Metabolites in dry embryos of malting barley line HOR 4710 from mother plants grown under control conditions

Embryos were hand-dissected from dry, after-ripened seeds of the semi-dwarf malting barley breeding line HOR 4710. After flowering, the mother plants were kept at 22/18 °C with regular watering; the harvested seeds were after-ripened dry for eight weeks and then stored at 18 °C. Polar and semi-polar metabolites were extracted and measured by gas chromatography–mass spectrometry after derivatization.

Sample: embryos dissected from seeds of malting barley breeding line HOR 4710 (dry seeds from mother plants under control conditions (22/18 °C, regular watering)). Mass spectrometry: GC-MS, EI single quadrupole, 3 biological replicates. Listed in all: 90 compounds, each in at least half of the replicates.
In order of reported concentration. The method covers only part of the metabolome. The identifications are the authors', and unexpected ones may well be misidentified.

Rank	Name	Found in
1	Sucrose	3/3
2	Raffinose	3/3
3	Asparagine	3/3
4	Phosphate	3/3
5	Citric acid	3/3
6	Glutamic acid	3/3
7	Galactinol	3/3
8	Digalactosylglycerol	3/3
9	Proline	3/3
10	beta-Sitosterol	3/3
11	Arginine	3/3
12	Malic acid	3/3
13	Glutamine	3/3
14	Tryptophan	3/3
15	myo-Inositol	3/3
16	Aspartic acid	3/3
17	Allantoin	3/3
18	Glycerol 3-phosphate	3/3
19	Alanine	3/3
20	Gluconic acid	3/3
21	Histidine	3/3
22	Pipecolic acid	3/3
23	Campesterol	3/3
24	alpha-Tocopherol	3/3
25	Valine	3/3
26	Catechin	3/3
27	Threonine	3/3
28	Stigmasterol	3/3
29	Sorbitol	3/3
30	GABA	3/3
31	Glycine	3/3
32	Phenylalanine	3/3
33	Cysteine	3/3
34	Fructose	3/3
35	Arabitol	3/3
36	Lysine	3/3
37	Tyrosine	3/3
38	Glucose	3/3
39	Sucrose 6'-phosphate	3/3
40	Galactonic acid	3/3
41	myo-Inositol 1-phosphate	3/3
42	Glycerol	3/3
43	Serine	3/3
44	Mannitol	3/3
45	Mannose	3/3
46	Isoleucine	3/3
47	Melibiose	3/3
48	Leucine	3/3
49	Ethanolamine	3/3
50	Succinic acid	3/3
51	Putrescine	3/3
52	Linoleic acid	3/3
53	cis-Aconitic acid	3/3
54	gamma-Tocopherol	3/3
55	2-Oxoglutaric acid	3/3
56	Malonic acid	3/3
57	Homoserine	3/3
58	Fumaric acid	3/3
59	Erythritol	3/3
60	Galactose	3/3
61	Indole-3-acetonitrile	3/3
62	beta-Alanine	3/3
63	Nicotinic acid	3/3
64	Glyceric acid	3/3
65	Threonic acid	3/3
66	MG 16:0	3/3
67	Quinic acid	3/3
68	scyllo-Inositol	3/3
69	Maltose	2/3
70	Fructose 6-phosphate	2/3
71	Aminoadipic acid	3/3
72	Monostearin	3/3
73	Arabinose	3/3
74	Methionine	2/3
75	alpha-Linolenic acid	3/3
76	Azelaic acid	3/3
77	Pyruvic acid	2/3
78	Galactitol	3/3
79	Pentonic acid	3/3
80	Ribose	3/3
81	Erythronic acid	3/3
82	Maleic acid	3/3
83	Glucuronic acid	3/3
84	Xylose	2/3
85	Sulfamic acid	3/3
86	2-Aminobutyric acid	3/3
87	Aminomalonic acid	3/3
88	2,4-Dihydroxybutanoic acid	2/3
89	Uric acid	3/3
90	Threonolactone	3/3

Sucrose and raffinose lead by a wide margin, which matches the sugar-rich, desiccation-tolerant state of a mature cereal embryo, where raffinose-family oligosaccharides help protect cells during drying. Galactinol, the galactosyl donor for raffinose synthesis, is also high, as are asparagine, glutamate and arginine, common nitrogen stores in seeds. Plant sterols (beta-sitosterol, campesterol, stigmasterol) and alpha-tocopherol come from the embryo's membranes and lipid reserves.